## Serpin family G member 1 (SERPING1), Equus caballus [F7CZW9]

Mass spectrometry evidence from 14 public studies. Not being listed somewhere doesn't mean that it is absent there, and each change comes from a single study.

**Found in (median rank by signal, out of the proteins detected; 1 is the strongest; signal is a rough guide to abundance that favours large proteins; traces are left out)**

- blood serum | no. 5 of 23 (1 study)
- blood plasma | no. 36 of 110 (2 studies, 24 to 49)
- common digital extensor tendon | no. 240 of 3800 (1 study)
- deep digital flexor tendon | no. 300 of 3900 (1 study)
- superficial digital flexor tendon | no. 330 of 4600 (1 study)
- peritoneal fluid | no. 51 of 100 (1 study)
- synovial fluid | no. 180 of 420 (2 studies, 66 to 300)
- seminal plasma | no. 230 of 550 (1 study)
- endometrium | no. 460 of 2000 (1 study)
- articular cartilage | no. 600 of 3000 (1 study)
- right atrium | no. 750 of 3900 (2 studies, 720 to 790)
- uterine fluid | no. 250 of 360 (1 study)
- right ventricle | no. 1000 of 4600 (1 study)
- left atrium | no. 1000 of 3100 (3 studies, 760 to 1100)
- left ventricle | no. 1200 of 3600 (2 studies, 1200 to 1300)

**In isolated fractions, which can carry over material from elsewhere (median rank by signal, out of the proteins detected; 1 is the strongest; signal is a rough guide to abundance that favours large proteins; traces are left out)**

- blood plasma, depleted of abundant proteins | no. 42 of 930 (1 study)